**Human term placenta: syncytiotrophoblast compared with villous core**

Human placental villi have two main parts. The outer syncytiotrophoblast faces maternal blood and produces steroid and peptide hormones. The inner villous core is connective tissue carrying fetal vessels. Both compartments were laser-microdissected from adjacent frozen sections of a single full-term placenta and profiled by label-free LC-MS/MS, so the comparison reflects differences between compartments within one tissue.

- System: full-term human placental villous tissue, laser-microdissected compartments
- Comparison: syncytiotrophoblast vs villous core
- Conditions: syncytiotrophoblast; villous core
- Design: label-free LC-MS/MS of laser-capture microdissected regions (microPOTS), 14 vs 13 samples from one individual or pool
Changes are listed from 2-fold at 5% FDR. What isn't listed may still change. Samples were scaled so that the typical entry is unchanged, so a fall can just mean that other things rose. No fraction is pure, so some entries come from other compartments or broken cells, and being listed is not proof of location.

Of 1195 proteins compared, 59 were higher and 32 lower in “syncytiotrophoblast” than in “villous core”.

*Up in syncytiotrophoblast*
gene,protein_name,fold_change,q
KRT7,"Keratin, type II cytoskeletal 7",28x,1e-12
KRT19,"Keratin, type I cytoskeletal 19",23x,8e-10
HSD3B1/HSD3B2,3 beta-hydroxysteroid dehydrogenase/Delta 5-->4-isomerase type 1,14x,3e-12
CYP11A1,"Cholesterol side-chain cleavage enzyme, mitochondrial",13x,2e-13
MAOA,Amine oxidase [flavin-containing] A,12x,4e-11
CYP19A1,Aromatase,12x,1e-11
STS,Steryl-sulfatase,12x,6e-11
RASA1,Ras GTPase-activating protein 1,10x,2e-10
TPR,Nucleoprotein TPR,9x,2e-10
HDLBP,Vigilin,8.8x,4e-09
CAPN6,Calpain-6,8.8x,5e-09
POR,NADPH--cytochrome P450 reductase,8.3x,2e-09
ACADVL,"Very long-chain specific acyl-CoA dehydrogenase, mitochondrial",7.1x,7e-08
IQGAP2,Ras GTPase-activating-like protein IQGAP2,7x,3e-06
CYB5R1,NADH-cytochrome b5 reductase 1,6.6x,7e-09
AP2A1,AP-2 complex subunit alpha-1,6.2x,3e-07
DYSF,Dysferlin,6.1x,4e-07
PRKDC,DNA-dependent protein kinase catalytic subunit,6x,9e-08
APMAP,Adipocyte plasma membrane-associated protein,5.9x,3e-09
MOGS,Mannosyl-oligosaccharide glucosidase,5.7x,2e-07
SND1,Staphylococcal nuclease domain-containing protein 1,4.3x,2e-07
PABPC1,Polyadenylate-binding protein 1,4.2x,0.0002
KRT18,"Keratin, type I cytoskeletal 18",4.2x,2e-07
HYOU1,Hypoxia up-regulated protein 1,4.2x,3e-06
RPN2,Dolichyl-diphosphooligosaccharide--protein glycosyltransferase subunit 2,4.1x,6e-09
ARL6IP5,PRA1 family protein 3,3.7x,8e-06
DSP,Desmoplakin,3.7x,0.05
NIBAN2,Protein Niban 2,3.5x,2e-05
HADHA,"Trifunctional enzyme subunit alpha, mitochondrial",3.4x,2e-05
SERPINB2,Plasminogen activator inhibitor 2,3.3x,0.0005
SLC25A5,ADP/ATP translocase 2,3.3x,8e-06
RRBP1,Ribosome-binding protein 1,3.2x,2e-08
XRCC5,X-ray repair cross-complementing protein 5,3.1x,0.0001
EZR,Ezrin,3x,3e-08
EIF3A,Eukaryotic translation initiation factor 3 subunit A,3x,0.0001
KRT8,"Keratin, type II cytoskeletal 8",3x,3e-05
GANAB,Neutral alpha-glucosidase AB,2.9x,7e-05
DDX3X,ATP-dependent RNA helicase DDX3X,2.9x,0.0003
ANXA4,Annexin A4,2.7x,8e-06
CANX,Calnexin,2.6x,2e-06
SEC22B,Vesicle-trafficking protein SEC22b,2.6x,0.0003
LMNB1,Lamin-B1,2.5x,0.0004
RAB1A/RAB1B,Ras-related protein Rab-1A,2.5x,0.0006
TGM2,Protein-glutamine gamma-glutamyltransferase 2,2.5x,6e-06
DDOST,Dolichyl-diphosphooligosaccharide--protein glycosyltransferase 48 kDa subunit,2.5x,0.0009
RPN1,Dolichyl-diphosphooligosaccharide--protein glycosyltransferase subunit 1,2.4x,2e-05
HNRNPR,Heterogeneous nuclear ribonucleoprotein R,2.4x,0.002
VCP,Transitional endoplasmic reticulum ATPase,2.4x,0.003
SLC2A1,"Solute carrier family 2, facilitated glucose transporter member 1",2.3x,0.0008
PICALM,Phosphatidylinositol-binding clathrin assembly protein,2.3x,0.004
HNRNPC,Heterogeneous nuclear ribonucleoproteins C1/C2,2.3x,0.01
CSH1/CSH2,Chorionic somatomammotropin hormone 1,2.2x,0.002
DHX9,ATP-dependent RNA helicase A,2.2x,0.001
HSD17B1,17-beta-hydroxysteroid dehydrogenase type 1,2.1x,0.003
CKAP4,Cytoskeleton-associated protein 4,2.1x,0.0002
HNRNPM,Heterogeneous nuclear ribonucleoprotein M,2.1x,0.002

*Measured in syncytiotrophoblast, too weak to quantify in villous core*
gene,protein,replicates_detected
TFRC,Transferrin receptor protein 1,14/14
ALPP/ALPG,"Alkaline phosphatase, placental type",14/14
HSD11B2,11-beta-hydroxysteroid dehydrogenase type 2,14/14

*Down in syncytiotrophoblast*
gene,description,fold_change,q
MYH11,Myosin-11,14x,3e-08
DES,Desmin,8.4x,2e-08
FLNA,Filamin-A,7.7x,1e-07
ANPEP,Aminopeptidase N,7.3x,5e-07
DCN,Decorin,5.8x,1e-06
MSN,Moesin,4.5x,8e-08
SPTAN1,"Spectrin alpha chain, non-erythrocytic 1",4.4x,2e-07
FLNB,Filamin-B,4.3x,6e-05
COL14A1,Collagen alpha-1(XIV) chain,4.3x,7e-07
AOC3,Amine oxidase [copper-containing] 3,4.2x,8e-07
FN1,Fibronectin,3.9x,2e-05
SPTBN1,"Spectrin beta chain, non-erythrocytic 1",3.7x,4e-08
LAMA4,Laminin subunit alpha-4,3.5x,2e-07
HSPA2,Heat shock-related 70 kDa protein 2,3.4x,4e-06
CAVIN1,Caveolae-associated protein 1,3.2x,5e-07
TGFBI,Transforming growth factor-beta-induced protein ig-h3,3.1x,3e-06
COL1A2,Collagen alpha-2(I) chain,2.9x,3e-07
HSPG2,Basement membrane-specific heparan sulfate proteoglycan core protein,2.9x,3e-08
COL1A1,Collagen alpha-1(I) chain,2.8x,4e-09
KCTD12,BTB/POZ domain-containing protein KCTD12,2.6x,8e-05
F13A1,Coagulation factor XIII A chain,2.6x,1e-05
EHD2,EH domain-containing protein 2,2.5x,4e-05
COL6A1,Collagen alpha-1(VI) chain,2.5x,1e-07
CALD1,Caldesmon,2.4x,2e-06
COL6A2,Collagen alpha-2(VI) chain,2.4x,1e-06
FBN1,Fibrillin-1,2.4x,2e-05
COL15A1,Collagen alpha-1(XV) chain,2.3x,0.001
LUM,Lumican,2.3x,0.0001
COL6A3,Collagen alpha-3(VI) chain,2.2x,1e-09
ACTN1,Alpha-actinin-1,2.1x,0.005
VIM,Vimentin,2.1x,2e-09
FSCN1,Fascin,2.1x,0.0002

The enzymes of placental steroid synthesis are higher in the syncytiotrophoblast: cholesterol side-chain cleavage enzyme, 3-beta-hydroxysteroid dehydrogenase, aromatase with its electron donor NADPH-cytochrome P450 reductase, and steryl-sulfatase, alongside trophoblast keratins 7 and 19. 11-beta-hydroxysteroid dehydrogenase type 2, placental alkaline phosphatase and transferrin receptor were detected only in syncytiotrophoblast. In the core, smooth-muscle myosin-11, desmin, decorin and fibrillar collagens are higher, reflecting vessel walls and stromal matrix.